## Proteins in small extracellular vesicles from human DKs-8 colorectal cancer cells (scrambled shRNA control) (rows 1–247 of 989)

Small extracellular vesicles were purified from the conditioned medium of DKs-8 cells, a human colorectal cancer line. The cells carried a scrambled control shRNA, so they serve as the baseline for studying VAP-A, an endoplasmic reticulum membrane protein that forms contact sites with other organelles. Vesicle proteins were run briefly into a gel, digested and quantified by spectral counting.

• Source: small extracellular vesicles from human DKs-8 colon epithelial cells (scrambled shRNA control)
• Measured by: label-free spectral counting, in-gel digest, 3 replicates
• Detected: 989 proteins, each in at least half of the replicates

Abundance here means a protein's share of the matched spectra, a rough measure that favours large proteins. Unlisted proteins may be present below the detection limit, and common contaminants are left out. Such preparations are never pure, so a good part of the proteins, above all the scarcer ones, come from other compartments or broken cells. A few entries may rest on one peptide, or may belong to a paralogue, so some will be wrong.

Gene	Protein name	Share (%)	Annotated in
FASN	Fatty acid synthase	1.3	cytoplasm and melanosome
FAT1	Protocadherin Fat 1	1.1	cell membrane and nucleus
VCP	Transitional endoplasmic reticulum ATPase	1.1	cytoplasm and cytosol
CLTC	Clathrin heavy chain 1	1.1	cytoplasmic vesicle membrane and membrane
HSP90AB1	Heat shock protein HSP 90-beta	0.97	cytoplasm and melanosome
PDCD6IP	Programmed cell death 6-interacting protein	0.95	cytoplasm and cytosol
PKM	Pyruvate kinase PKM	0.92	cytoplasm and nucleus
HSP90AA1	Heat shock protein HSP 90-alpha	0.91	nucleus and cytoplasm
EEF2	Elongation factor 2	0.87	cytoplasm and nucleus
ATP1A1	Sodium/potassium-transporting ATPase subunit alpha-1	0.76	cell membrane and basolateral cell membrane
MUC5AC	Mucin-5AC	0.73	secreted
ACTB	Actin, cytoplasmic 1	0.68	cytoplasm and cytoskeleton
HSPA8	Heat shock cognate 71 kDa protein	0.66	cytoplasm and melanosome
LGALS3BP	Galectin-3-binding protein	0.65	secreted and extracellular space
MYH9	Myosin-9	0.64	cytoplasm and cytoskeleton
FLNA	Filamin-A	0.63	cytoplasm and cell cortex
TUBB	Tubulin beta chain	0.57	cytoplasm and cytoskeleton
AGRN	Agrin	0.56	secreted and extracellular space
TUBB4B	Tubulin beta-4B chain	0.56	cytoplasm and cytoskeleton
ITGB4	Integrin beta-4	0.55	cell membrane and cell junction
DIP2B	Disco-interacting protein 2 homolog B	0.55	cell projection and dendrite
GAPDH	Glyceraldehyde-3-phosphate dehydrogenase	0.55	cytoplasm and cytosol
HSPG2	Basement membrane-specific heparan sulfate proteoglycan core protein	0.55	secreted and extracellular space
HSPA1A	Heat shock 70 kDa protein 1A/1B	0.53	
JUP	Junction plakoglobin	0.53	cell junction and adherens junction
SDCBP	Syntenin-1	0.52	cell junction and focal adhesion
DYNC1H1	Cytoplasmic dynein 1 heavy chain 1	0.52	cytoplasm and cytoskeleton
ACLY	ATP-citrate synthase	0.52	cytoplasm and cytosol
CTNNB1	Catenin beta-1	0.52	cytoplasm and nucleus
TUBB4A	Tubulin beta-4A chain	0.51	cytoplasm and cytoskeleton
LAMA5	Laminin subunit alpha-5	0.49	secreted and extracellular space
EZR	Ezrin	0.49	apical cell membrane and cell projection
ENO1	Alpha-enolase	0.49	cytoplasm and cell membrane
CTNND1	Catenin delta-1	0.49	cell junction and adherens junction
ACTN4	Alpha-actinin-4	0.49	nucleus and cytoplasm
THBS1	Thrombospondin-1	0.47	secreted and cell surface
SPTBN1	Spectrin beta chain, non-erythrocytic 1	0.46	cytoplasm and cytoskeleton
EEF1A1	Elongation factor 1-alpha 1	0.46	cytoplasm and nucleus
TUBA1B	Tubulin alpha-1B chain	0.45	cytoplasm and cytoskeleton
IGF2R	Cation-independent mannose-6-phosphate receptor	0.45	Golgi and endosome membrane
ANXA2	Annexin A2	0.45	secreted and extracellular space
SLC12A2	Solute carrier family 12 member 2	0.44	basolateral cell membrane
CTNNA1	Catenin alpha-1	0.44	cytoplasm and cytoskeleton
PTGFRN	Prostaglandin F2 receptor negative regulator	0.42	endoplasmic reticulum and Golgi
MYO1C	Unconventional myosin-Ic	0.42	cytoplasm and nucleus
TUBA4A	Tubulin alpha-4A chain	0.4	cytoplasm and cytoskeleton
TUBA1C	Tubulin alpha-1C chain	0.4	cytoplasm and cytoskeleton
CCT2	T-complex protein 1 subunit beta	0.39	cytoplasm
IQGAP1	Ras GTPase-activating-like protein IQGAP1	0.39	cell membrane and nucleus
FLNB	Filamin-B	0.37	cytoplasm and cell cortex
MYOF	Myoferlin	0.37	cell membrane and nucleus
ACTN1	Alpha-actinin-1	0.37	cytoplasm and cytoskeleton
TUBB3	Tubulin beta-3 chain	0.37	cytoplasm and cytoskeleton
SNRNP200	U5 small nuclear ribonucleoprotein 200 kDa helicase	0.37	nucleus
ITGA6	Integrin alpha-6	0.36	cell membrane
PSMD2	26S proteasome non-ATPase regulatory subunit 2	0.36	
MYO1B	Unconventional myosin-Ib	0.36	
UBA1	Ubiquitin-like modifier-activating enzyme 1	0.36	cytoplasm and mitochondrion
MFGE8	Lactadherin	0.35	membrane and secreted
ATP2B1	Plasma membrane calcium-transporting ATPase 1	0.34	cell membrane and basolateral cell membrane
ALDOA	Fructose-bisphosphate aldolase A	0.34	cytoplasm and myofibril
SLC3A2	Amino acid transporter heavy chain SLC3A2	0.33	apical cell membrane and cell membrane
KPNB1	Importin subunit beta-1	0.33	cytoplasm and nucleus
PSMA1	Proteasome subunit alpha type-1	0.33	cytoplasm and nucleus
SPTAN1	Spectrin alpha chain, non-erythrocytic 1	0.33	cytoplasm and cytoskeleton
ITGA2	Integrin alpha-2	0.33	membrane
ITGB1	Integrin beta-1	0.32	cell membrane and cell projection
EPCAM	Epithelial cell adhesion molecule	0.32	lateral cell membrane and cell junction
EIF3A	Eukaryotic translation initiation factor 3 subunit A	0.32	cytoplasm
CYFIP1	Cytoplasmic FMR1-interacting protein 1	0.31	cytoplasm and perinuclear region
RPS27A	Ubiquitin-ribosomal protein eS31 fusion protein	0.3	cytoplasm and nucleus
PRPF8	Pre-mRNA-processing-splicing factor 8	0.3	nucleus
CAND1	Cullin-associated NEDD8-dissociated protein 1	0.3	cytoplasm and nucleus
BSG	Basigin	0.29	melanosome and cell membrane
ANXA6	Annexin	0.29	
DHX9	ATP-dependent RNA helicase A	0.28	nucleus and nucleoplasm
NCKAP1	Nck-associated protein 1	0.28	cell membrane and cell projection
TPP2	Tripeptidyl-peptidase 2	0.28	cytoplasm and nucleus
MYO6	Unconventional myosin-VI	0.28	
CCT4	T-complex protein 1 subunit delta	0.28	cytoplasm and melanosome
NT5E	5'-nucleotidase	0.28	cell membrane
IPO7	Importin-7	0.28	cytoplasm and nucleus
TFRC	Transferrin receptor protein 1	0.28	cell membrane and melanosome
LAMC1	Laminin subunit gamma-1	0.27	secreted and extracellular space
CCT8	T-complex protein 1 subunit theta	0.26	cytoplasm and cytoskeleton
MYO1D	Unconventional myosin-Id	0.26	cytoplasm and perikaryon
FN1	Fibronectin	0.26	secreted and extracellular space
PSMB1	Proteasome subunit beta type-1	0.26	cytoplasm and nucleus
EPS8L2	Epidermal growth factor receptor kinase substrate 8-like protein 2	0.26	cytoplasm and cell projection
CCT7	T-complex protein 1 subunit eta	0.26	cytoplasm
IPO5	Importin-5	0.26	cytoplasm and nucleus
VCL	Vinculin	0.26	cell membrane and cell junction
GPI	Glucose-6-phosphate isomerase	0.25	cytoplasm and secreted
RDX	Radixin	0.25	cell membrane and cytoplasm
XRCC5	X-ray repair cross-complementing protein 5	0.25	nucleus and nucleolus
UGP2	UTP--glucose-1-phosphate uridylyltransferase	0.25	cytoplasm
AP2B1	AP-2 complex subunit beta	0.25	cell membrane and membrane
XPO1	Exportin-1	0.24	cytoplasm and nucleus
SLC1A5	Neutral amino acid transporter B(0)	0.24	cell membrane and melanosome
ITGA3	Integrin alpha-3	0.24	cell membrane and cell projection
CCT3	T-complex protein 1 subunit gamma	0.24	cytoplasm
ADAM10	Disintegrin and metalloproteinase domain-containing protein 10	0.24	cell membrane and Golgi
PSMA2	Proteasome subunit alpha type-2	0.24	cytoplasm and nucleus
TCP1	T-complex protein 1 subunit alpha	0.24	cytoplasm and cytosol
LDHA	L-lactate dehydrogenase A chain	0.24	cytoplasm
GNAI3	Guanine nucleotide-binding protein G(i) subunit alpha-3	0.24	cytoplasm and cell membrane
PSMB5	Proteasome subunit beta type-5	0.24	cytoplasm and nucleus
EPB41L2	Band 4.1-like protein 2	0.23	
HSPA4	Heat shock 70 kDa protein 4	0.23	cytoplasm
CSE1L	Exportin-2	0.23	cytoplasm and nucleus
ATIC	Bifunctional purine biosynthesis protein ATIC	0.23	cytoplasm and cytosol
PSMD1	26S proteasome non-ATPase regulatory subunit 1	0.22	
CCT5	T-complex protein 1 subunit epsilon	0.22	cytoplasm and cytoskeleton
GNB2	Guanine nucleotide-binding protein G(I)/G(S)/G(T) subunit beta-2	0.22	cytoplasm and perinuclear region
LYN	Tyrosine-protein kinase Lyn	0.22	cell membrane and nucleus
IARS1	Isoleucine--tRNA ligase, cytoplasmic	0.21	cytoplasm and cytosol
ITGAV	Integrin alpha-V	0.21	cell membrane and cell junction
PLXNB2	Plexin-B2	0.21	cell membrane
AP2A1	AP-2 complex subunit alpha-1	0.21	cell membrane and membrane
XRCC6	X-ray repair cross-complementing protein 6	0.2	nucleus and chromosome
UBR4	E3 ubiquitin-protein ligase UBR4	0.2	cytoplasm and cytoskeleton
EEF1A2	Elongation factor 1-alpha 2	0.2	endoplasmic reticulum
ACTC1	Actin, alpha cardiac muscle 1	0.2	cytoplasm and cytoskeleton
LAMB1	Laminin subunit beta-1	0.2	secreted and extracellular space
GDI2	Rab GDP dissociation inhibitor beta	0.2	cytoplasm and membrane
ANXA1	Annexin A1	0.2	nucleus and cytoplasm
GNAI2	Guanine nucleotide-binding protein G(i) subunit alpha-2	0.2	cytoplasm and cytoskeleton
PSMA6	Proteasome subunit alpha type-6	0.2	cytoplasm and nucleus
KIF5B	Kinesin-1 heavy chain	0.2	cytoplasm and cytoskeleton
EIF3C	Eukaryotic translation initiation factor 3 subunit C	0.2	cytoplasm
PRMT1	Protein arginine N-methyltransferase 1	0.2	nucleus and nucleoplasm
SLC16A1	Monocarboxylate transporter 1	0.19	cell membrane and basolateral cell membrane
RUVBL1	RuvB-like 1	0.19	nucleus and nucleoplasm
EEF1G	Elongation factor 1-gamma	0.19	
HSPA5	Endoplasmic reticulum chaperone BiP	0.19	endoplasmic reticulum and melanosome
SF3B3	Splicing factor 3B subunit 3	0.19	nucleus
CAD	Multifunctional protein CAD	0.19	cytoplasm and nucleus
gi|15217171		0.19	
LDHB	L-lactate dehydrogenase B chain	0.19	cytoplasm and mitochondrion
PSMA7	Proteasome subunit alpha type-7	0.19	cytoplasm and nucleus
TLN1	Talin-1	0.19	cell projection and ruffle membrane
SF3B1	Splicing factor 3B subunit 1	0.19	nucleus
SLC1A4	Neutral amino acid transporter A	0.19	membrane and melanosome
PSMA4	Proteasome subunit alpha type-4	0.18	cytoplasm and nucleus
PGK1	Phosphoglycerate kinase 1	0.18	cytoplasm and cytosol
EPRS1	Bifunctional glutamate/proline--tRNA ligase	0.18	cytoplasm and cytosol
TARS1	Threonine--tRNA ligase 1, cytoplasmic	0.18	cytoplasm
AP2A2	AP-2 complex subunit alpha-2	0.18	cell membrane and membrane
PPP2R1A	Serine/threonine-protein phosphatase 2A 65 kDa regulatory subunit A alpha isoform	0.18	cytoplasm and nucleus
DDB1	DNA damage-binding protein 1	0.18	cytoplasm and nucleus
CD9	CD9 antigen	0.18	cell membrane and membrane
GNB1	Guanine nucleotide-binding protein G(I)/G(S)/G(T) subunit beta-1	0.18	
H4C1	Histone H4	0.17	nucleus and chromosome
MYH10	Myosin-10	0.17	cell projection and lamellipodium
WDR1	WD repeat-containing protein 1	0.17	cytoplasm and cytoskeleton
PSMB4	Proteasome subunit beta type-4	0.17	cytoplasm and nucleus
PRKDC	DNA-dependent protein kinase catalytic subunit	0.17	nucleus and nucleolus
ALPP	Alkaline phosphatase, placental type	0.17	cell membrane
LSR	Lipolysis-stimulated lipoprotein receptor	0.17	cell membrane and cell junction
gi|136429		0.17	
COPA	Coatomer subunit alpha	0.17	cytoplasm and Golgi
EIF3L	Eukaryotic translation initiation factor 3 subunit L	0.17	cytoplasm
CNP	2',3'-cyclic-nucleotide 3'-phosphodiesterase	0.17	membrane and melanosome
HSPH1	Heat shock protein 105 kDa	0.17	cytoplasm
UGDH	UDP-glucose 6-dehydrogenase	0.16	
ANXA5	Annexin A5	0.16	
HUWE1	E3 ubiquitin-protein ligase HUWE1	0.16	cytoplasm and nucleus
CLU	Clusterin	0.16	secreted and cytoplasm
COPB2	Coatomer subunit beta'	0.16	cytoplasm and cytosol
NIBAN2	Protein Niban 2	0.16	cytoplasm and cytosol
EGFR	Epidermal growth factor receptor	0.16	cell membrane and endoplasmic reticulum
CYFIP2	Cytoplasmic FMR1-interacting protein 2	0.16	
PSMD3	26S proteasome non-ATPase regulatory subunit 3	0.16	
G6PD	Glucose-6-phosphate 1-dehydrogenase	0.16	cytoplasm and cytosol
GFPT1	Glutamine--fructose-6-phosphate aminotransferase [isomerizing] 1	0.16	
MTHFD1	C-1-tetrahydrofolate synthase, cytoplasmic	0.16	cytoplasm
CD81	CD81 antigen	0.15	cell membrane and basolateral cell membrane
MVP	Major vault protein	0.15	cytoplasm and nucleus
TPI1	Triosephosphate isomerase	0.15	cytoplasm
AHNAK	Neuroblast differentiation-associated protein AHNAK	0.15	nucleus
TGFBI	Transforming growth factor-beta-induced protein ig-h3	0.15	secreted and extracellular space
CCT6A	T-complex protein 1 subunit zeta	0.15	cytoplasm
CFL1	Cofilin-1	0.15	nucleus and cytoplasm
PGD	6-phosphogluconate dehydrogenase, decarboxylating	0.15	cytoplasm
VARS1	Valine--tRNA ligase	0.15	
EPHA2	Ephrin type-A receptor 2	0.15	cell membrane and cell projection
STXBP3	Syntaxin-binding protein 3	0.14	cytoplasm and cytosol
APEH	Acylamino-acid-releasing enzyme	0.14	cytoplasm
CEMIP	Cell migration-inducing and hyaluronan-binding protein	0.14	nucleus and cytoplasm
YES1	Tyrosine-protein kinase Yes	0.14	cell membrane and cytoplasm
PRMT5	Protein arginine N-methyltransferase 5	0.14	cytoplasm and nucleus
COPB1	Coatomer subunit beta	0.14	cytoplasm and Golgi
SLC44A2	Choline transporter-like protein 2	0.14	cell membrane and mitochondrion
LLGL2	Lethal(2) giant larvae protein homolog 2	0.14	
RACK1	Small ribosomal subunit protein RACK1	0.14	cell membrane and cytoplasm
DARS1	Aspartate--tRNA ligase, cytoplasmic	0.14	cytoplasm and cytosol
SLC44A1	Choline transporter-like protein 1	0.14	cell membrane and mitochondrion
GANAB	Neutral alpha-glucosidase AB	0.14	endoplasmic reticulum and Golgi
USP9X	Ubiquitin carboxyl-terminal hydrolase 9X	0.14	cytoplasm and cytosol
ANXA11	Annexin A11	0.13	cytoplasm and melanosome
ST14	Suppressor of tumorigenicity 14 protein	0.13	membrane
SLC2A1	Solute carrier family 2, facilitated glucose transporter member 1	0.13	cell membrane and melanosome
YWHAZ	14-3-3 protein zeta/delta	0.13	cytoplasm and melanosome
ARF3	ADP-ribosylation factor 3	0.13	Golgi and cytoplasm
F11R	Junctional adhesion molecule A	0.13	cell junction and tight junction
ATP1B3	Sodium/potassium-transporting ATPase subunit beta-3	0.13	apical cell membrane and basolateral cell membrane
PSMB7	Proteasome subunit beta type-7	0.13	cytoplasm and nucleus
PAICS	Bifunctional phosphoribosylaminoimidazole carboxylase/phosphoribosylaminoimidazole succinocarboxamide synthetase	0.13	
PLCD3	1-phosphatidylinositol 4,5-bisphosphate phosphodiesterase delta-3	0.13	membrane and cytoplasm
PSMB2	Proteasome subunit beta type-2	0.13	cytoplasm and nucleus
EIF4A1	Eukaryotic initiation factor 4A-I	0.13	cytoplasm and perinuclear region
PSMD13	26S proteasome non-ATPase regulatory subunit 13	0.13	
CDCP1	CUB domain-containing protein 1	0.13	cell membrane and secreted
DHX15	ATP-dependent RNA helicase DHX15	0.12	nucleus and nucleolus
PSMA5	Proteasome subunit alpha type-5	0.12	cytoplasm and nucleus
RAP1B	Ras-related protein Rap-1b	0.12	cell membrane and cytoplasm
PPP1CB	Serine/threonine-protein phosphatase PP1-beta catalytic subunit	0.12	cytoplasm and nucleus
PTPRK	Receptor-type tyrosine-protein phosphatase kappa	0.12	cell junction and adherens junction
ALDH16A1	Aldehyde dehydrogenase family 16 member A1	0.12	
CD55	Complement decay-accelerating factor	0.12	cell membrane and secreted
NPEPPS	Puromycin-sensitive aminopeptidase	0.12	cytoplasm and cytosol
PSMB6	Proteasome subunit beta type-6	0.12	cytoplasm and nucleus
EIF3B	Eukaryotic translation initiation factor 3 subunit B	0.12	cytoplasm and stress granule
GART	Trifunctional purine biosynthetic protein adenosine-3	0.12	
DNAJA1	DnaJ homolog subfamily A member 1	0.12	membrane and cytoplasm
YWHAE	14-3-3 protein epsilon	0.12	nucleus and cytoplasm
CAP1	Adenylyl cyclase-associated protein 1	0.12	cell membrane
RPS3	Small ribosomal subunit protein uS3	0.12	cytoplasm and nucleus
DPYSL2	Dihydropyrimidinase-related protein 2	0.12	cytoplasm and cytosol
TSG101	Tumor susceptibility gene 101 protein	0.12	cytoplasm and early endosome membrane
GARS1	Glycine--tRNA ligase	0.12	cytoplasm and cell projection
OLFML3	Olfactomedin-like protein 3	0.12	secreted
PSMB3	Proteasome subunit beta type-3	0.12	cytoplasm and nucleus
gi|11935049		0.12	
GDI1	Rab GDP dissociation inhibitor alpha	0.12	cytoplasm and Golgi
ICAM1	Intercellular adhesion molecule 1	0.12	membrane
HSP90B1	Endoplasmin	0.12	endoplasmic reticulum and sarcoplasmic reticulum lumen
IDH1	Isocitrate dehydrogenase [NADP] cytoplasmic	0.12	cytoplasm and cytosol
H2AC18	Histone H2A type 2-A	0.12	nucleus and chromosome
TINAGL1	Tubulointerstitial nephritis antigen-like	0.12	secreted
MARCKS	Myristoylated alanine-rich C-kinase substrate	0.12	cell membrane and cytoplasm
IGSF3	Immunoglobulin superfamily member 3	0.12	membrane
AHCY	Adenosylhomocysteinase	0.12	cytoplasm and melanosome
CASK	Peripheral plasma membrane protein CASK	0.11	nucleus and cytoplasm
PABPC1	Polyadenylate-binding protein 1	0.11	cytoplasm and stress granule
PPP1CC	Serine/threonine-protein phosphatase PP1-gamma catalytic subunit	0.11	cytoplasm and nucleus
RAP1A	Ras-related protein Rap-1A	0.11	cell membrane and cytoplasm

Classic small-vesicle cargo ranks high, including ALIX (PDCD6IP), syntenin-1, PTGFRN, heat shock proteins, integrin beta-4 and catenins. Basement membrane components such as agrin, perlecan (HSPG2) and laminin alpha-5 are also prominent and may partly reflect matrix co-isolated with the vesicles. Mucin-5AC fits a mucin-producing colorectal cancer origin.